**Proteins co-purifying with Myc-tagged PID-4 from whole Caenorhabditis elegans**

PID-4 is an extended Tudor (eTudor) domain protein that the study places in the piRNA-triggered, heritable gene-silencing network of the C. elegans germline. The endogenous pid-4 gene was tagged with a Myc epitope by CRISPR/Cas9 genome editing. Anti-Myc immunoprecipitates from extracts of the tagged animals were compared with the same immunoprecipitation from untagged wild-type (N2) animals to separate specific partners from background binding.

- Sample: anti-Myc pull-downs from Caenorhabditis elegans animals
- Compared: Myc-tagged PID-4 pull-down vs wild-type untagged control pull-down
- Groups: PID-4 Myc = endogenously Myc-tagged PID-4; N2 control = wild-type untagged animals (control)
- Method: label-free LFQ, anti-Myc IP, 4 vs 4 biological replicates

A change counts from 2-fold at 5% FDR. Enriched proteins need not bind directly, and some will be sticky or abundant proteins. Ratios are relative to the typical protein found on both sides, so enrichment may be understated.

Of 1304 proteins compared, 5 were enriched.

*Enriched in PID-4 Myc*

| gene | name | fold | consistent replicates |
| --- | --- | --- | --- |
| pid-2 | Protein pid-2 | 100× | 4/4 |
| pid-4 | Protein pid-4 | 71× | 4/4 |
| kin-19 | Casein kinase I isoform alpha | 13× | 4/4 |
| par-5 | 14-3-3-like protein 1 | 3.8× | 4/4 |
| cpr-5 | Cathepsin B-like cysteine proteinase 5 | 2.6× | 4/4 |

The disordered-region protein PID-2 is recovered even more strongly than the bait, consistent with the two proteins forming a complex. Casein kinase I alpha (KIN-19) and the 14-3-3 protein PAR-5 also co-purify and could be shared partners of this complex. The extracts came from whole animals, so partners expressed outside the germline cannot be excluded.